Title: Trypanosoma cruzi C4B63_81g98, Uncharacterized protein [A0A2V2UXS0]

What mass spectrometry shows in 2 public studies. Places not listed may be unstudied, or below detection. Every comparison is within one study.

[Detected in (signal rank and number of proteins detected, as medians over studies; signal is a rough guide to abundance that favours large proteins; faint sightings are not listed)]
- cultured cells  rank 1200 of 3200 (1 study)
- trypomastigotes  rank 1300 of 2300 (1 study)
- cultured cells (Trypanosoma cruzi with Rattus norvegicus)  rank 1800 of 3100 (1 study)

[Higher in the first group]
- metacyclic trypomastigotes vs epimastigotes [Trypanosoma cruzi Sylvio X10 metacyclic trypomastigotes purified from culture vs Trypanosoma cruzi Sylvio X10 epimastigotes from axenic culture]: 4.7-fold (n=4)
- cell-derived trypomastigotes vs epimastigotes [Trypanosoma cruzi Sylvio X10 cell culture-derived trypomastigotes from infected H9-C2 cardiomyocyte cultures vs Trypanosoma cruzi Sylvio X10 epimastigotes from axenic culture]: 4.5-fold (n=4)